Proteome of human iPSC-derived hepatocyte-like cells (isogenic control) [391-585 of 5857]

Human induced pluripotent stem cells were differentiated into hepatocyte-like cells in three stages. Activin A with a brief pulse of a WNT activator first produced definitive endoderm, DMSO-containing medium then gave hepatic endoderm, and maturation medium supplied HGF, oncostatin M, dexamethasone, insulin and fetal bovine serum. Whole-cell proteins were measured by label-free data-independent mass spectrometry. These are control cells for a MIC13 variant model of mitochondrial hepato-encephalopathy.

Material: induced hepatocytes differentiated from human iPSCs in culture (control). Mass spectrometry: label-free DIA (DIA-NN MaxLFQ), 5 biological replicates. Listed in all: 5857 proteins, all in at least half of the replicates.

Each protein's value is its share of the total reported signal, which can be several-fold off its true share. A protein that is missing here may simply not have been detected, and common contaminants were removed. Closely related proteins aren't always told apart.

* COPA (Coatomer subunit alpha) [P53621] | 0.051%
* HNRNPL (Heterogeneous nuclear ribonucleoprotein L) [P14866] | 0.051%
* SNAP23 (Synaptosomal-associated protein 23) [O00161] | 0.051%
* RBM14 (RNA-binding protein 14) [Q96PK6] | 0.051%
* SEPTIN7 (Septin-7) [Q16181] | 0.051%
* COL18A1 (Collagen alpha-1(XVIII) chain) [P39060] | 0.051%
* CAMK2D (Calcium/calmodulin-dependent protein kinase type II subunit delta) [Q13557] | 0.051%
* HADH (Hydroxyacyl-coenzyme A dehydrogenase, mitochondrial) [Q16836] | 0.05%
* PSMB6 (Proteasome subunit beta type-6) [P28072] | 0.05%
* RPL9 (Large ribosomal subunit protein uL6) [P32969] | 0.05%
* ACADSB (Short/branched chain specific acyl-CoA dehydrogenase, mitochondrial) [P45954] | 0.05%
* DLST (Dihydrolipoyllysine-residue succinyltransferase component of 2-oxoglutarate dehydrogenase complex, mitochondrial) [P36957] | 0.05%
* STXBP2 (Syntaxin-binding protein 2) [Q15833] | 0.05%
* GLG1 (Golgi apparatus protein 1) [Q92896] | 0.05%
* RAB18 (Ras-related protein Rab-18) [Q9NP72] | 0.049%
* LONP1 (Lon protease homolog, mitochondrial) [P36776] | 0.049%
* GAA (Lysosomal alpha-glucosidase) [P10253] | 0.049%
* RTCB (RNA-splicing ligase RtcB homolog) [Q9Y3I0] | 0.049%
* SLC25A24 (Mitochondrial adenyl nucleotide antiporter SLC25A24) [Q6NUK1] | 0.048%
* DDX39B (Spliceosome RNA helicase DDX39B) [Q13838] | 0.048%
* ME2 (NAD-dependent malic enzyme, mitochondrial) [P23368] | 0.048%
* RPL11 (Large ribosomal subunit protein uL5) [P62913] | 0.048%
* HSDL2 (Hydroxysteroid dehydrogenase-like protein 2) [Q6YN16] | 0.048%
* CCT8 (T-complex protein 1 subunit theta) [P50990] | 0.048%
* SLC7A6 (Y+L amino acid transporter 2) [Q92536] | 0.048%
* SSR4 (Translocon-associated protein subunit delta) [P51571] | 0.048%
* RPS27A (Ubiquitin-ribosomal protein eS31 fusion protein) [P62979] | 0.048%
* RPS15 (Small ribosomal subunit protein uS19) [P62841] | 0.048%
* COPG1 (Coatomer subunit gamma-1) [Q9Y678] | 0.048%
* PPP1CB (Serine/threonine-protein phosphatase PP1-beta catalytic subunit) [P62140] | 0.048%
* TALDO1 (Transaldolase) [P37837] | 0.048%
* ACTR2 (Actin-related protein 2) [P61160] | 0.047%
* UCHL1 (Ubiquitin carboxyl-terminal hydrolase isozyme L1) [P09936] | 0.047%
* PDXDC1 (Pyridoxal-dependent decarboxylase domain-containing protein 1) [Q6P996] | 0.047%
* PPP2R1A (Serine/threonine-protein phosphatase 2A 65 kDa regulatory subunit A alpha isoform) [P30153] | 0.047%
* SLC7A5 (Large neutral amino acids transporter small subunit 1) [Q01650] | 0.047%
* ADAR (Double-stranded RNA-specific adenosine deaminase) [P55265] | 0.047%
* UGDH (UDP-glucose 6-dehydrogenase) [O60701] | 0.047%
* BASP1 (Brain acid soluble protein 1) [P80723] | 0.046%
* CPOX (Oxygen-dependent coproporphyrinogen-III oxidase, mitochondrial) [P36551] | 0.046%
* STT3A (Dolichyl-diphosphooligosaccharide--protein glycosyltransferase subunit STT3A) [P46977] | 0.046%
* ABHD11 (sn-1-specific diacylglycerol lipase ABHD11) [Q8NFV4] | 0.046%
* MRPL12 (Large ribosomal subunit protein bL12m) [P52815] | 0.046%
* FN1 (Fibronectin) [P02751] | 0.046%
* ALDOC (Fructose-bisphosphate aldolase C) [P09972] | 0.046%
* RPL17 (Large ribosomal subunit protein uL22) [P18621] | 0.046%
* YWHAQ (14-3-3 protein theta) [P27348] | 0.046%
* RPL37A (Large ribosomal subunit protein eL43) [P61513] | 0.045%
* RPL35A (Large ribosomal subunit protein eL33) [P18077] | 0.045%
* SPTBN1 (Spectrin beta chain, non-erythrocytic 1) [Q01082] | 0.045%
* ALYREF (THO complex subunit 4) [Q86V81] | 0.045%
* ACOT13 (Acyl-coenzyme A thioesterase 13) [Q9NPJ3] | 0.045%
* WDR1 (WD repeat-containing protein 1) [O75083] | 0.045%
* SEPTIN9 (Septin-9) [Q9UHD8] | 0.045%
* SF3B2 (Splicing factor 3B subunit 2) [Q13435] | 0.045%
* PTPRD (Receptor-type tyrosine-protein phosphatase delta) [P23468] | 0.045%
* CRAT (Carnitine O-acetyltransferase) [P43155] | 0.045%
* RPL26 (Large ribosomal subunit protein uL24) [P61254] | 0.045%
* RPL13A (Large ribosomal subunit protein uL13) [P40429] | 0.045%
* TOMM70 (Mitochondrial import receptor subunit TOM70) [O94826] | 0.045%
* RAB6A (Ras-related protein Rab-6A) [P20340] | 0.044%
* SDHA (Succinate dehydrogenase [ubiquinone] flavoprotein subunit, mitochondrial) [P31040] | 0.044%
* GFPT1 (Glutamine--fructose-6-phosphate aminotransferase [isomerizing] 1) [Q06210] | 0.044%
* YWHAG (14-3-3 protein gamma) [P61981] | 0.044%
* ALDH7A1 (Alpha-aminoadipic semialdehyde dehydrogenase) [P49419] | 0.044%
* NDUFB10 (NADH dehydrogenase [ubiquinone] 1 beta subcomplex subunit 10) [O96000] | 0.044%
* JUP (Junction plakoglobin) [P14923] | 0.044%
* FH (Fumarate hydratase, mitochondrial) [P07954] | 0.044%
* IGF2R (Cation-independent mannose-6-phosphate receptor) [P11717] | 0.044%
* SACM1L (Phosphatidylinositol-3-phosphatase SAC1) [Q9NTJ5] | 0.044%
* RPLP2 (Large ribosomal subunit protein P2) [P05387] | 0.044%
* TIMM44 (Mitochondrial import inner membrane translocase subunit TIM44) [O43615] | 0.044%
* HK1 (Hexokinase-1) [P19367] | 0.043%
* ARPC3 (Actin-related protein 2/3 complex subunit 3) [O15145] | 0.043%
* STIP1 (Stress-induced-phosphoprotein 1) [P31948] | 0.043%
* MGST3 (Glutathione S-transferase 3, mitochondrial) [O14880] | 0.043%
* HEXA (Beta-hexosaminidase subunit alpha) [P06865] | 0.043%
* PLS3 (Plastin-3) [P13797] | 0.043%
* SFN (14-3-3 protein sigma) [P31947] | 0.043%
* CTSA (Lysosomal protective protein) [P10619] | 0.043%
* PON2 (Serum paraoxonase/arylesterase 2) [Q15165] | 0.043%
* FSCN1 (Fascin) [Q16658] | 0.043%
* PEBP1 (Phosphatidylethanolamine-binding protein 1) [P30086] | 0.043%
* OCIAD1 (OCIA domain-containing protein 1) [Q9NX40] | 0.042%
* PABPC1 (Polyadenylate-binding protein 1) [P11940] | 0.042%
* SEC11A (Signal peptidase complex catalytic subunit SEC11A) [P67812] | 0.042%
* CTTN (Src substrate cortactin) [Q14247] | 0.042%
* HNRNPR (Heterogeneous nuclear ribonucleoprotein R) [O43390] | 0.042%
* RPS24 (Small ribosomal subunit protein eS24) [P62847] | 0.042%
* SNRNP70 (U1 small nuclear ribonucleoprotein 70 kDa) [P08621] | 0.042%
* RPL35 (Large ribosomal subunit protein uL29) [P42766] | 0.042%
* ECHS1 (Enoyl-CoA hydratase, mitochondrial) [P30084] | 0.041%
* CCT3 (T-complex protein 1 subunit gamma) [P49368] | 0.041%
* ATP2B4 (Plasma membrane calcium-transporting ATPase 4) [P23634] | 0.041%
* AKR1B10 (Aldo-keto reductase family 1 member B10) [O60218] | 0.041%
* SAR1A (Small COPII coat GTPase SAR1A) [Q9NR31] | 0.041%
* APLP2 (Amyloid beta precursor like protein 2) [Q06481] | 0.041%
* PGD (6-phosphogluconate dehydrogenase, decarboxylating) [P52209] | 0.041%
* TMEM41B (Transmembrane protein 41B) [Q5BJD5] | 0.041%
* CLTA (Clathrin light chain A) [P09496] | 0.041%
* HNRNPUL1 (Heterogeneous nuclear ribonucleoprotein U-like protein 1) [Q9BUJ2] | 0.041%
* TMEM30A (Cell cycle control protein 50A) [Q9NV96] | 0.04%
* SLC35F6 (Solute carrier family 35 member F6) [Q8N357] | 0.04%
* UGGT1 (UDP-glucose:glycoprotein glucosyltransferase 1) [Q9NYU2] | 0.04%
* SPCS2 (Signal peptidase complex subunit 2) [Q15005] | 0.04%
* ERMP1 (Endoplasmic reticulum metallopeptidase 1) [Q7Z2K6] | 0.04%
* DPP4 (Dipeptidyl peptidase 4) [P27487] | 0.04%
* ESYT1 (Extended synaptotagmin-1) [Q9BSJ8] | 0.04%
* CORO1C (Coronin-1C) [Q9ULV4] | 0.04%
* ARF4 (ADP-ribosylation factor 4) [P18085] | 0.04%
* PDZK1 (Na(+)/H(+) exchange regulatory cofactor NHE-RF3) [Q5T2W1] | 0.04%
* LAMB1 (Laminin subunit beta-1) [P07942] | 0.04%
* LRPPRC (Leucine-rich PPR motif-containing protein, mitochondrial) [P42704] | 0.04%
* XRCC5 (X-ray repair cross-complementing protein 5) [P13010] | 0.04%
* IMMT (MICOS complex subunit MIC60) [Q16891] | 0.04%
* USO1 (General vesicular transport factor p115) [O60763] | 0.04%
* PPA2 (Inorganic pyrophosphatase 2, mitochondrial) [Q9H2U2] | 0.04%
* NDUFV1 (NADH dehydrogenase [ubiquinone] flavoprotein 1, mitochondrial) [P49821] | 0.04%
* UBQLN1 (Ubiquilin-1) [Q9UMX0] | 0.039%
* MDH1 (Malate dehydrogenase, cytoplasmic) [P40925] | 0.039%
* H1-0 (Histone H1.0) [P07305] | 0.039%
* BCAP31 (B-cell receptor-associated protein 31) [P51572] | 0.039%
* HACD3 (Very-long-chain (3R)-3-hydroxyacyl-CoA dehydratase 3) [Q9P035] | 0.039%
* APMAP (Adipocyte plasma membrane-associated protein) [Q9HDC9] | 0.039%
* RPL18A (Large ribosomal subunit protein eL20) [Q02543] | 0.039%
* CNN3 (Calponin-3) [Q15417] | 0.039%
* SLC25A20 (Mitochondrial carnitine/acylcarnitine carrier protein) [O43772] | 0.038%
* LIN28A (Protein lin-28 homolog A) [Q9H9Z2] | 0.038%
* GDI2 (Rab GDP dissociation inhibitor beta) [P50395] | 0.038%
* PSMB4 (Proteasome subunit beta type-4) [P28070] | 0.038%
* FAU (Ubiquitin-like FUBI-ribosomal protein eS30 fusion protein) [P62861] | 0.038%
* AP2S1 (AP-2 complex subunit sigma) [P53680] | 0.038%
* SNRPD3 (Small nuclear ribonucleoprotein Sm D3) [P62318] | 0.038%
* PPIF (Peptidyl-prolyl cis-trans isomerase F, mitochondrial) [P30405] | 0.038%
* QPRT (Nicotinate-nucleotide pyrophosphorylase [carboxylating]) [Q15274] | 0.038%
* EIF3A (Eukaryotic translation initiation factor 3 subunit A) [Q14152] | 0.038%
* RPL34 (Large ribosomal subunit protein eL34) [P49207] | 0.038%
* TMPO (Lamina-associated polypeptide 2, isoform alpha) [P42166] | 0.038%
* ASAH1 (Acid ceramidase) [Q13510] | 0.037%
* ANXA3 (Annexin A3) [P12429] | 0.037%
* RAB2A (Ras-related protein Rab-2A) [P61019] | 0.037%
* AHCY (Adenosylhomocysteinase) [P23526] | 0.037%
* SPINT1 (Kunitz-type protease inhibitor 1) [O43278] | 0.037%
* SRP14 (Signal recognition particle 14 kDa protein) [P37108] | 0.037%
* CTSL (Procathepsin L) [P07711] | 0.037%
* OGDH (2-oxoglutarate dehydrogenase complex component E1) [Q02218] | 0.037%
* LAMC1 (Laminin subunit gamma-1) [P11047] | 0.037%
* TM9SF3 (Transmembrane 9 superfamily member 3) [Q9HD45] | 0.037%
* MTCH2 (Mitochondrial carrier homolog 2) [Q9Y6C9] | 0.037%
* IDH3A (Isocitrate dehydrogenase [NAD] subunit alpha, mitochondrial) [P50213] | 0.037%
* KPNB1 (Importin subunit beta-1) [Q14974] | 0.037%
* TM9SF2 (Transmembrane 9 superfamily member 2) [Q99805] | 0.037%
* CYP1B1 (Cytochrome P450 1B1) [Q16678] | 0.037%
* ACTN1 (Alpha-actinin-1) [P12814] | 0.036%
* H2BC5/H2BC4/H2BC18/… (Histone H2B type 1-D) [P58876] | 0.036%
* HLA-C (HLA class I histocompatibility antigen, C alpha chain) [P10321] | 0.036%
* DPY30 (Protein dpy-30 homolog) [Q9C005] | 0.036%
* CYP27A1 (Sterol 26-hydroxylase, mitochondrial) [Q02318] | 0.036%
* DHCR24 (Delta(24)-sterol reductase) [Q15392] | 0.036%
* NEU1 (Sialidase-1) [Q99519] | 0.036%
* SLC16A1 (Monocarboxylate transporter 1) [P53985] | 0.036%
* GRHPR (Glyoxylate reductase/hydroxypyruvate reductase) [Q9UBQ7] | 0.036%
* STOM (Stomatin) [P27105] | 0.036%
* SRSF9 (Serine/arginine-rich splicing factor 9) [Q13242] | 0.036%
* CDH1 (Cadherin-1) [P12830] | 0.036%
* FUBP1 (Far upstream element-binding protein 1) [Q96AE4] | 0.036%
* ANPEP (Aminopeptidase N) [P15144] | 0.036%
* MTX2 (Metaxin-2) [O75431] | 0.036%
* VCL (Vinculin) [P18206] | 0.035%
* UBA1 (Ubiquitin-like modifier-activating enzyme 1) [P22314] | 0.035%
* CCT4 (T-complex protein 1 subunit delta) [P50991] | 0.035%
* NPTN (Neuroplastin) [Q9Y639] | 0.035%
* RAD23B (UV excision repair protein RAD23 homolog B) [P54727] | 0.035%
* RPS10 (Small ribosomal subunit protein eS10) [P46783] | 0.035%
* GOLGA2 (Golgin subfamily A member 2) [Q08379] | 0.035%
* THRAP3 (Thyroid hormone receptor-associated protein 3) [Q9Y2W1] | 0.034%
* RPL24 (Large ribosomal subunit protein eL24) [P83731] | 0.034%
* TARDBP (TAR DNA-binding protein 43) [Q13148] | 0.034%
* SNRPF (Small nuclear ribonucleoprotein F) [P62306] | 0.034%
* RAB1B (Ras-related protein Rab-1B) [Q9H0U4] | 0.034%
* BDH1 (D-beta-hydroxybutyrate dehydrogenase, mitochondrial) [Q02338] | 0.034%
* DAG1 (Dystroglycan 1) [Q14118] | 0.034%
* TMED5 (Transmembrane emp24 domain-containing protein 5) [Q9Y3A6] | 0.034%
* ACAT1 (Acetyl-CoA acetyltransferase, mitochondrial) [P24752] | 0.034%
* TMEM120A (Transmembrane protein 120A) [Q9BXJ8] | 0.034%
* GSTO1 (Glutathione S-transferase omega-1) [P78417] | 0.034%
* LIN7A (Protein lin-7 homolog A) [O14910] | 0.034%
* CNP (2',3'-cyclic-nucleotide 3'-phosphodiesterase) [P09543] | 0.034%
* HDLBP (Vigilin) [Q00341] | 0.034%
* RPS15A (Small ribosomal subunit protein uS8) [P62244] | 0.034%
* FASN (Fatty acid synthase) [P49327] | 0.034%
* RPS2 (Small ribosomal subunit protein uS5) [P15880] | 0.034%
* FDFT1 (Squalene synthase) [P37268] | 0.034%
* STX3 (Syntaxin-3) [Q13277] | 0.033%
* DDX5 (Probable ATP-dependent RNA helicase DDX5) [P17844] | 0.033%